# Transmembrane protein 276 (TMEM276) in Homo sapiens

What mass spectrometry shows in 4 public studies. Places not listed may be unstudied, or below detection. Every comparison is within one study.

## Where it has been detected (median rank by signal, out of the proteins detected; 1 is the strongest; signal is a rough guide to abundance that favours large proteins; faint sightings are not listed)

- iPSC-derived dopaminergic neurons: #4900 of 8800 (1 study)

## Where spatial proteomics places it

- nucleus (UniProt gives membrane): SGBS preadipocytes

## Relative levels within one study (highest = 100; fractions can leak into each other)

- COG-LL-394h cells 100, COG-LL-355h cells 44, MHH-CALL-4 cells 43, MHH-CALL-2 cells 42, down to CCRF-SB cells 7

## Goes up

- human LNCaP cells | compound T (48 h) vs DMSO | 1.8× (n=3)